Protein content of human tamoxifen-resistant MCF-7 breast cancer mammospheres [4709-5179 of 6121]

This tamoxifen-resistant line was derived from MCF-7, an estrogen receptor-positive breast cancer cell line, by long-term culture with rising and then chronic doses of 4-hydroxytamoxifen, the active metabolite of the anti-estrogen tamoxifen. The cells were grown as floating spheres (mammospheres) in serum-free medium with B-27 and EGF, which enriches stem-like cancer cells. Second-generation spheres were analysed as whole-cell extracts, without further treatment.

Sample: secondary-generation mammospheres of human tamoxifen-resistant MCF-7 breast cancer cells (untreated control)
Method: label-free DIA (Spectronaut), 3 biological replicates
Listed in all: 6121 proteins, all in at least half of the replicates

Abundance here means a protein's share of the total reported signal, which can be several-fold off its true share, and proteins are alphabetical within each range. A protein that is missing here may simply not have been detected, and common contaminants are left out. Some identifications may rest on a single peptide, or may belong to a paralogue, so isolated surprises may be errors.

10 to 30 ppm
gene,protein_name
ALKBH2,DNA oxidative demethylase ALKBH2
ANK3,Ankyrin-3
ARNT,Aryl hydrocarbon receptor nuclear translocator
BANK1,B-cell scaffold protein with ankyrin repeats
COL14A1,Collagen alpha-1(XIV) chain
COL9A3,Collagen alpha-3(IX) chain
DAB2IP,Disabled homolog 2-interacting protein
ELMOD2,ELMO domain-containing protein 2
EPB41,Protein 4.1
FERMT3,Fermitin family homolog 3
FNBP1L,Formin-binding protein 1-like
FRA10AC1,Protein FRA10AC1
GFM2,"Ribosome-releasing factor 2, mitochondrial"
HDAC7,Histone deacetylase 7
IPO8,Importin-8
ITPR2,"Inositol 1,4,5-trisphosphate-gated calcium channel ITPR2"
KCTD21,BTB/POZ domain-containing protein KCTD21
KMT2D,Histone-lysine N-methyltransferase 2D
MYO1E,Unconventional myosin-Ie
NAPB,Beta-soluble NSF attachment protein
NDUFA10,"NADH dehydrogenase [ubiquinone] 1 alpha subcomplex subunit 10, mitochondrial"
NOMO2,BOS complex subunit NOMO2
PAPOLA,Poly(A) polymerase alpha
PCNT,Pericentrin
PLCG2,"1-phosphatidylinositol 4,5-bisphosphate phosphodiesterase gamma-2"
RCCD1,RCC1 domain-containing protein 1
RNASEH1,Ribonuclease H1
SARAF,Store-operated calcium entry-associated regulatory factor
SH3D19,SH3 domain-containing protein 19
SLC46A1,Proton-coupled folate transporter
SMG5,Nonsense-mediated mRNA decay factor SMG5
SPATA31E1,Spermatogenesis-associated protein 31E1
STK35,Serine/threonine-protein kinase 35
TAF6,Transcription initiation factor TFIID subunit 6
TLK1,Serine/threonine-protein kinase tousled-like 1
TRAFD1,TRAF-type zinc finger domain-containing protein 1
TRMT11,tRNA (guanine(10)-N(2))-methyltransferase TRMT11
TTC7A,Tetratricopeptide repeat protein 7A
VEZF1,Vascular endothelial zinc finger 1
VPS50,Syndetin
WDSUB1,"WD repeat, SAM and U-box domain-containing protein 1"

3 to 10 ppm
symbol,protein
ABCD1,ATP-binding cassette sub-family D member 1
ABHD13,Protein ABHD13
ABHD2,Monoacylglycerol lipase ABHD2
ABRAXAS1,BRCA1-A complex subunit Abraxas 1
ACAP2,"Arf-GAP with coiled-coil, ANK repeat and PH domain-containing protein 2"
ACP3,Prostatic acid phosphatase
ACTR5,Actin-related protein 5
ACTR8,Actin-related protein 8
ADAMTSL1,ADAMTS-like protein 1
ADARB1,Double-stranded RNA-specific editase 1
ADNP2,Activity-dependent neuroprotector homeobox protein 2
AFF4,AF4/FMR2 family member 4
AFMID,Kynurenine formamidase
AJUBA,LIM domain-containing protein ajuba
AKAP11,A-kinase anchor protein 11
AKAP17A,A-kinase anchor protein 17A
ALG10/ALG10B,"Dol-P-Glc:Glc(2)Man(9)GlcNAc(2)-PP-Dol alpha-1,2-glucosyltransferase"
ALG11,"GDP-Man:Man(3)GlcNAc(2)-PP-Dol alpha-1,2-mannosyltransferase"
ALKBH1,Nucleic acid dioxygenase ALKBH1
AMACR,Alpha-methylacyl-CoA racemase
AMD1,S-adenosylmethionine decarboxylase proenzyme
ANGEL1,Protein angel homolog 1
ANKMY2,Ankyrin repeat and MYND domain-containing protein 2
ANKRD13A,Ankyrin repeat domain-containing protein 13A
ANKRD50,Ankyrin repeat domain-containing protein 50
ANTXR1,Anthrax toxin receptor 1
AP1AR,AP-1 complex-associated regulatory protein
APOE,Apolipoprotein E
ARB2A,Cotranscriptional regulator ARB2A
ARF1,ADP-ribosylation factor 1
ARHGAP32,Rho GTPase-activating protein 32
ARHGAP8,Rho GTPase-activating protein 8
ARHGEF10,Rho guanine nucleotide exchange factor 10
ARID4A,AT-rich interactive domain-containing protein 4A
ARL5B,ADP-ribosylation factor-like protein 5B
ASRGL1,Isoaspartyl peptidase/L-asparaginase
ASXL2,Putative Polycomb group protein ASXL2
ATAD2B,ATPase family AAA domain-containing protein 2B
ATF7IP,Activating transcription factor 7-interacting protein 1
ATP2C2,Calcium-transporting ATPase type 2C member 2
ATP5PB,"ATP synthase peripheral stalk subunit b, mitochondrial"
ATP8B1,Phospholipid-transporting ATPase IC
ATR,Serine/threonine-protein kinase ATR
ATRX,Transcriptional regulator ATRX
ATXN1L,Ataxin-1-like
BAG4,BAG family molecular chaperone regulator 4
BAP1,Ubiquitin carboxyl-terminal hydrolase BAP1
BBX,HMG box transcription factor BBX
BCAS3,BCAS3 microtubule associated cell migration factor
BECN1,Beclin-1
BET1,BET1 homolog
BLM,RecQ-like DNA helicase BLM
BLOC1S5,Biogenesis of lysosome-related organelles complex 1 subunit 5
BMPR2,Bone morphogenetic protein receptor type-2
BRAP,BRCA1-associated protein
BRD9,Bromodomain-containing protein 9
BTBD1,BTB/POZ domain-containing protein 1
C7orf25,UPF0415 protein C7orf25
CACTIN,Splicing factor Cactin
CALCOCO2,Calcium-binding and coiled-coil domain-containing protein 2
CAPN15,Calpain-15
CASC3,Protein CASC3
CASKIN1,Caskin-1
CATSPERD,Cation channel sperm-associated auxiliary subunit delta
CBX6,Chromobox protein homolog 6
CCDC14,Coiled-coil domain-containing protein 14
CCP110,Centriolar coiled-coil protein of 110 kDa
CDC25B,M-phase inducer phosphatase 2
CDC25C,M-phase inducer phosphatase 3
CDCA8,Borealin
CDH3,Cadherin-3
CENPF,Centromere protein F
CENPV,Centromere protein V
CEP290,Centrosomal protein of 290 kDa
CEP63,Centrosomal protein of 63 kDa
CFAP298,Cilia- and flagella-associated protein 298
CFAP36,Cilia- and flagella-associated protein 36
CHAF1A,Chromatin assembly factor 1 subunit A
CHD7,Chromodomain-helicase-DNA-binding protein 7
CHKB,Choline/ethanolamine kinase
CHMP6,Charged multivesicular body protein 6
CHPF2,Chondroitin sulfate glucuronyltransferase
CHPT1,Cholinephosphotransferase 1
CIC,Protein capicua homolog
CMIP,C-Maf-inducing protein
CNEP1R1,Nuclear envelope phosphatase-regulatory subunit 1
COL15A1,Collagen alpha-1(XV) chain
COL18A1,Collagen alpha-1(XVIII) chain
CRYM-AS1,Putative uncharacterized protein CRYM-AS1
CTDP1,RNA polymerase II subunit A C-terminal domain phosphatase
CTTNBP2NL,CTTNBP2 N-terminal-like protein
CUEDC1,CUE domain-containing protein 1
CYP2A6,Cytochrome P450 2A6
DCTN5,Dynactin subunit 5
DCUN1D3,DCN1-like protein 3
DCXR,L-xylulose reductase
DDX43,Probable ATP-dependent RNA helicase DDX43
DENND10,DENN domain-containing protein 10
DENND6A,Protein DENND6A
DGKH,Diacylglycerol kinase eta
DHX32,Putative pre-mRNA-splicing factor ATP-dependent RNA helicase DHX32
DHX40,Probable ATP-dependent RNA helicase DHX40
DIP2C,Disco-interacting protein 2 homolog C
DIPK2A,Divergent protein kinase domain 2A
DIS3L,DIS3-like exonuclease 1
DLG1,Disks large homolog 1
DLG5,Disks large homolog 5
DLGAP4,Disks large-associated protein 4
DNASE1L1,Deoxyribonuclease-1-like 1
DNTTIP2,Deoxynucleotidyltransferase terminal-interacting protein 2
DST,Dystonin
DUSP11,RNA/RNP complex-1-interacting phosphatase
DXO,Decapping and exoribonuclease protein
DYM,Dymeclin
EEF2KMT,Protein-lysine N-methyltransferase EEF2KMT
EGLN1,Egl nine homolog 1
ELF3,ETS-related transcription factor Elf-3
ELOVL6,Very long chain fatty acid elongase 6
EMC9,ER membrane protein complex subunit 9
EML1,Echinoderm microtubule-associated protein-like 1
EMSY,BRCA2-interacting transcriptional repressor EMSY
ENGASE,Cytosolic endo-beta-N-acetylglucosaminidase
ENTPD1,Ectonucleoside triphosphate diphosphohydrolase 1
ENTPD5,Nucleoside diphosphate phosphatase ENTPD5
EPB41L4B,Band 4.1-like protein 4B
EPHA2,Ephrin type-A receptor 2
EPS8L2,Epidermal growth factor receptor kinase substrate 8-like protein 2
ERCC1,DNA excision repair protein ERCC-1
ETFRF1,Electron transfer flavoprotein regulatory factor 1
ETV3,ETS translocation variant 3
EYA3,Protein phosphatase EYA3
FAM111B,Serine protease FAM111B
FAM185A,Protein FAM185A
FAM20C,Extracellular serine/threonine protein kinase FAM20C
FAM234B,Protein FAM234B
FAM83G,Protein FAM83G
FANCG,Fanconi anemia group G protein
FAR1,Fatty acyl-CoA reductase 1
FAS,Tumor necrosis factor receptor superfamily member 6
FBXL17,F-box/LRR-repeat protein 17
FBXO38,F-box only protein 38
FEM1B,Protein fem-1 homolog B
FERRY3,Ferry endosomal RAB5 effector complex subunit 3
FGFR1OP2,FGFR1 oncogene partner 2
FHIP2B,FHF complex subunit HOOK-interacting protein 2B
FIGNL1,Fidgetin-like protein 1
FLVCR1,Choline/ethanolamine transporter FLVCR1
FNDC3A,Fibronectin type-III domain-containing protein 3A
FNIP1,Folliculin-interacting protein 1
FRMD4A,FERM domain-containing protein 4A
FRMD8,FERM domain-containing protein 8
FZD7,Frizzled-7
GALNT1,Polypeptide N-acetylgalactosaminyltransferase 1
GALNT10,Polypeptide N-acetylgalactosaminyltransferase 10
GDPGP1,GDP-D-glucose phosphorylase 1
GIGYF1,GRB10-interacting GYF protein 1
GLA,Alpha-galactosidase A
GLRX,Glutaredoxin-1
GLRX2,"Glutaredoxin-2, mitochondrial"
GMPR2,GMP reductase 2
GOLGA2,Golgin subfamily A member 2
GPAA1,GPI-anchor transamidase component GPAA1
GPAM,"Glycerol-3-phosphate acyltransferase 1, mitochondrial"
GPATCH1,G patch domain-containing protein 1
GPATCH11,G patch domain-containing protein 11
GPATCH2,G patch domain-containing protein 2
GPN2,GPN-loop GTPase 2
GPR108,Protein GPR108
GPR180,Integral membrane protein GPR180
GPSM1,G-protein-signaling modulator 1
HABP4,Intracellular hyaluronan-binding protein 4
HAUS2,HAUS augmin-like complex subunit 2
HAUS5,HAUS augmin-like complex subunit 5
HAUS7,HAUS augmin-like complex subunit 7
HAUS8,HAUS augmin-like complex subunit 8
HENMT1,Small RNA 2'-O-methyltransferase
HMGB3,High mobility group protein B3
HNRNPD,Heterogeneous nuclear ribonucleoprotein D0
HOMEZ,Homeobox and leucine zipper protein Homez
HPS5,BLOC-2 complex member HPS5
HS2ST1,Heparan sulfate 2-O-sulfotransferase 1
HS6ST2,Heparan-sulfate 6-O-sulfotransferase 2
HSD11B2,11-beta-hydroxysteroid dehydrogenase type 2
IFT46,Intraflagellar transport protein 46 homolog
IFT74,Intraflagellar transport protein 74 homolog
IL13RA1,Interleukin-13 receptor subunit alpha-1
IL17RA,Interleukin-17 receptor A
INCENP,Inner centromere protein
INPP4A,Inositol polyphosphate-4-phosphatase type I A
INSR,Insulin receptor
IPO13,Importin-13
IREB2,Iron-responsive element-binding protein 2
IRF6,Interferon regulatory factor 6
ISCU,Iron-sulfur cluster assembly enzyme ISCU
ITM2B,Integral membrane protein 2B
ITPKA,Inositol-trisphosphate 3-kinase A
JMJD7,Bifunctional peptidase and (3S)-lysyl hydroxylase JMJD7
JMY,Junction-mediating and -regulatory protein
KATNA1,Katanin p60 ATPase-containing subunit A1
KCTD1,BTB/POZ domain-containing protein KCTD1
KCTD18,BTB/POZ domain-containing protein KCTD18
KHDC4,KH homology domain-containing protein 4
KHK,Ketohexokinase
KIF3B,Kinesin-like protein KIF3B
KLC1,Kinesin light chain
KLHDC2,Kelch domain-containing protein 2
KLHL25,Kelch-like protein 25
KPNA6,Importin subunit alpha-7
KRAS,GTPase KRas
KTI12,Protein KTI12 homolog
LIMD1,LIM domain-containing protein 1
LIN52,Protein lin-52 homolog
LNX1,E3 ubiquitin-protein ligase LNX
LONRF3,LON peptidase N-terminal domain and RING finger protein 3
LPAR2,Lysophosphatidic acid receptor 2
LSM7,U6 snRNA-associated Sm-like protein LSm7
LYRM1,LYR motif-containing protein 1
LZTFL1,Leucine zipper transcription factor-like protein 1
MAN2C1,Alpha-mannosidase 2C1
MANSC1,MANSC domain-containing protein 1
MAOB,Amine oxidase [flavin-containing] B
MAP4,Microtubule-associated protein 4
MAP4K4,Mitogen-activated protein kinase kinase kinase kinase 4
MAPKAPK3,MAP kinase-activated protein kinase 3
MAPT,Microtubule-associated protein
MCL1,Induced myeloid leukemia cell differentiation protein Mcl-1
MECP2,Methyl-CpG-binding protein 2
MED13,Mediator of RNA polymerase II transcription subunit 13
MED17,Mediator of RNA polymerase II transcription subunit 17
MED31,Mediator of RNA polymerase II transcription subunit 31
METTL2A,tRNA N(3)-cytidine methyltransferase METTL2A
MFAP3,Microfibril-associated glycoprotein 3
MFSD3,Major facilitator superfamily domain-containing protein 3
MGA,MAX gene-associated protein
MICOS10,MICOS complex subunit MIC10
MPP7,MAGUK p55 subfamily member 7
MRFAP1L2,MORF4 family associated protein 1 like 2
MRPL2,Large ribosomal subunit protein uL2m
MTHFR,Methylenetetrahydrofolate reductase (NADPH)
MTMR1,Phosphatidylinositol-3-phosphate phosphatase MTMR1
MTRR,Methionine synthase reductase
MTUS1,Microtubule-associated tumor suppressor 1
N4BP1,NEDD4-binding protein 1
NAV1,Neuron navigator 1
NAXD,ATP-dependent (S)-NAD(P)H-hydrate dehydratase
NBR1,Next to BRCA1 gene 1 protein
NCK2,Cytoplasmic protein NCK2
NCKIPSD,NCK-interacting protein with SH3 domain
NCOA6,Nuclear receptor coactivator 6
NEBL,Nebulette
NFAT5,Nuclear factor of activated T-cells 5
NFATC2,"Nuclear factor of activated T-cells, cytoplasmic 2"
NGDN,Neuroguidin
NHEJ1,Non-homologous end-joining factor 1
NOL8,Nucleolar protein 8
NPDC1,Neural proliferation differentiation and control protein 1
NQO2,Ribosyldihydronicotinamide dehydrogenase [quinone]
NRCAM,Neuronal cell adhesion molecule
NSMF,NMDA receptor synaptonuclear signaling and neuronal migration factor
NUDT19,Acyl-coenzyme A diphosphatase NUDT19
NUF2,Kinetochore protein Nuf2
NXT2,NTF2-related export protein 2
OSBPL5,Oxysterol-binding protein-related protein 5
OSBPL6,Oxysterol-binding protein-related protein 6
PARP14,Protein mono-ADP-ribosyltransferase PARP14
PATZ1,"POZ-, AT hook-, and zinc finger-containing protein 1"
PCNX3,Pecanex-like protein 3
PDE4DIP,Myomegalin
PEDS1,Plasmanylethanolamine desaturase 1
PHF1,PHD finger protein 1
PHF3,PHD finger protein 3
PHLDB3,Pleckstrin homology-like domain family B member 3
PIP4K2B,Phosphatidylinositol 5-phosphate 4-kinase type-2 beta
PLAAT3,Phospholipase A and acyltransferase 3
PLEC,Plectin
PLEKHA3,Pleckstrin homology domain-containing family A member 3
PLXNA1,Plexin-A1
POC5,Centrosomal protein POC5
POLR2D,DNA-directed RNA polymerase II subunit RPB4
POMP,Proteasome maturation protein
PPIP5K1,Inositol hexakisphosphate and diphosphoinositol-pentakisphosphate kinase 1
PPP1R13B,Apoptosis-stimulating of p53 protein 1
PPP2R1B,Serine/threonine-protein phosphatase 2A 65 kDa regulatory subunit A beta isoform
PRODH,"Proline dehydrogenase 1, mitochondrial"
PRR14L,Protein PRR14L
PRR36,Proline-rich protein 36
PSMD10,26S proteasome non-ATPase regulatory subunit 10
PTBP2,Polypyrimidine tract-binding protein 2
PTEN,"Phosphatidylinositol 3,4,5-trisphosphate 3-phosphatase and dual-specificity protein phosphatase PTEN"
PTER,N-acetyltaurine hydrolase
PTGR1,Prostaglandin reductase 1
PTPRA,Receptor-type tyrosine-protein phosphatase alpha
PUS10,tRNA pseudouridine synthase Pus10
PXK,PX domain-containing protein kinase-like protein
QPCTL,Glutaminyl-peptide cyclotransferase-like protein
RAB11FIP5,Rab11 family-interacting protein 5
RAB40C,Ras-related protein Rab-40C
RAB8B,Ras-related protein Rab-8B
RBBP6,E3 ubiquitin-protein ligase RBBP6
RBBP8NL,RBBP8 N-terminal-like protein
RBL1,Retinoblastoma-like protein 1
RBM15,RNA-binding protein 15
RBM45,RNA-binding protein 45
RBSN,Rabenosyn-5
RELL1,RELT-like protein 1
REPS2,RalBP1-associated Eps domain-containing protein 2
RFX2/RFX3,DNA-binding protein RFX2
RFXANK,DNA-binding protein RFXANK
RGPD1/RGPD2,RANBP2-like and GRIP domain-containing protein 1
RGS3,Regulator of G-protein signaling 3
RHOT1,Mitochondrial Rho GTPase
RIOK2,Serine/threonine-protein kinase RIO2
RIOX2,Ribosomal oxygenase 2
RIPOR1,Rho family-interacting cell polarization regulator 1
RNF13,E3 ubiquitin-protein ligase RNF13
RNF149,E3 ubiquitin-protein ligase RNF149
RNF213,E3 ubiquitin-protein ligase RNF213
RPL37A,Large ribosomal subunit protein eL43
RPP21,Ribonuclease P protein subunit p21
RRAGC,Ras-related GTP-binding protein C
RRAS2,Ras-related protein R-Ras2
RTL9,Retrotransposon Gag-like protein 9
RWDD2B,RWD domain-containing protein 2B
SAC3D1,SAC3 domain-containing protein 1
SCAMP1,Secretory carrier-associated membrane protein 1
SEC16A,Protein transport protein sec16
SH3BP2,SH3 domain-binding protein 2
SH3PXD2B,SH3 and PX domain-containing protein 2B
SIPA1L3,Signal-induced proliferation-associated 1-like protein 3
SLC20A2,Sodium-dependent phosphate transporter 2
SLC25A30,Kidney mitochondrial carrier protein 1
SLC25A39,Mitochondrial glutathione transporter SLC25A39
SLC2A10,"Solute carrier family 2, facilitated glucose transporter member 10"
SLC2A8,"Solute carrier family 2, facilitated glucose transporter member 8"
SLC39A10,Zinc transporter ZIP10
SLC43A2,Large neutral amino acids transporter small subunit 4
SMIM8,Small integral membrane protein 8
SMPDL3A,Cyclic GMP-AMP phosphodiesterase SMPDL3A
SMYD3,Histone-lysine N-methyltransferase SMYD3
SNX21,Sorting nexin-21
SNX7,Sorting nexin-7
SPECC1,Cytospin-B
SPIRE1,Protein spire homolog 1
SPRYD3,SPRY domain-containing protein 3
SRGAP1,SLIT-ROBO Rho GTPase-activating protein 1
SRGAP3,SLIT-ROBO Rho GTPase-activating protein 3
SS18L2,SS18-like protein 2
ST6GALNAC2,"Alpha-N-acetylgalactosaminide alpha-2,6-sialyltransferase 2"
STAG1,Cohesin subunit SA-1
STC2,Stanniocalcin-2
STIM2,Stromal interaction molecule 2
STK25,Serine/threonine-protein kinase 25
STN1,CST complex subunit STN1
SYNE2,Nesprin-2
TADA1,Transcriptional adapter 1
TBC1D4,TBC1 domain family member 4
TBC1D7,TBC1 domain family member 7
TBPL1,TATA box-binding protein-like 1
TCEA3,Transcription elongation factor A protein 3
TCF19,Transcription factor 19
TECPR1,Tectonin beta-propeller repeat-containing protein 1
TECPR2,Tectonin beta-propeller repeat-containing protein 2
TENT4B,Terminal nucleotidyltransferase 4B
TEX30,Testis-expressed protein 30
TGFB3,Transforming growth factor beta-3 proprotein
TGIF2-C20orf24,Protein TGIF2-C20orf24
THADA,tRNA (32-2'-O)-methyltransferase regulator THADA
THEM4,Acyl-coenzyme A thioesterase THEM4
THRSP,Thyroid hormone-inducible hepatic protein
TIPIN,TIMELESS-interacting protein
TJAP1,Tight junction-associated protein 1
TMEM101,Transmembrane protein 101
TMEM132A,Transmembrane protein 132A
TMEM259,Membralin
TMEM51,Transmembrane protein 51
TMEM62,Transmembrane protein 62
TNFAIP8,Tumor necrosis factor alpha-induced protein 8
TNFRSF10A,Tumor necrosis factor receptor superfamily member 10A
TNFRSF10B,Tumor necrosis factor receptor superfamily member 10B
TNS2,Tensin-2
TOP3A,DNA topoisomerase 3-alpha
TP53BP1,TP53-binding protein 1
TPD52L1,Tumor protein D53
TPRN,Taperin
TRIM44,Tripartite motif-containing protein 44
TRIO,Triple functional domain protein
TRMT10A,tRNA methyltransferase 10 homolog A
TRMT2B,tRNA (uracil-5-)-methyltransferase homolog B
TTPAL,Alpha-tocopherol transfer protein-like
TUT1,Speckle targeted PIP5K1A-regulated poly(A) polymerase
TXNDC16,Thioredoxin domain-containing protein 16
TXNRD3,Thioredoxin reductase 3
UBA3,NEDD8-activating enzyme E1 catalytic subunit
UGCG,Ceramide glucosyltransferase
UPRT,Uracil phosphoribosyltransferase homolog
UQCR11,Cytochrome b-c1 complex subunit 10
URB2,Unhealthy ribosome biogenesis protein 2 homolog
USP20,Ubiquitin carboxyl-terminal hydrolase 20
USP25,Ubiquitin carboxyl-terminal hydrolase 25
UVRAG,UV radiation resistance-associated gene protein
VAMP2,Vesicle-associated membrane protein 2
VAMP4,Vesicle-associated membrane protein 4
VCPKMT,Protein N-lysine methyltransferase METTL21D
VPS13D,Intermembrane lipid transfer protein VPS13D
WAC,WW domain-containing adapter protein with coiled-coil
WASF3,Actin-binding protein WASF3
WDR24,GATOR2 complex protein WDR24
WDR89,WD repeat-containing protein 89
WRN,Bifunctional 3'-5' exonuclease/ATP-dependent helicase WRN
WWC3,Protein WWC3
XPO6,Exportin-6
YTHDC2,3'-5' RNA helicase YTHDC2
ZBTB2,Zinc finger and BTB domain-containing protein 2
ZBTB40,Zinc finger and BTB domain-containing protein 40
ZBTB9,Zinc finger and BTB domain-containing protein 9
ZCRB1,Zinc finger CCHC-type and RNA-binding motif-containing protein 1
ZFP62,Zinc finger protein 62 homolog
ZFTRAF1,Zinc finger TRAF-type-containing protein 1
ZFYVE27,Protrudin
ZMYM4,Zinc finger MYM-type protein 4
ZNF131,Zinc finger protein 131
ZNF384,Zinc finger protein 384
ZNF451,E3 SUMO-protein ligase ZNF451
ZNF512,Zinc finger protein 512
ZNF574,Zinc finger protein 574
ZNF618,Zinc finger protein 618
ZNF652,Zinc finger protein 652
ZNF668,Zinc finger protein 668
ZNF75D,Zinc finger protein 75D
ZNHIT3,Zinc finger HIT domain-containing protein 3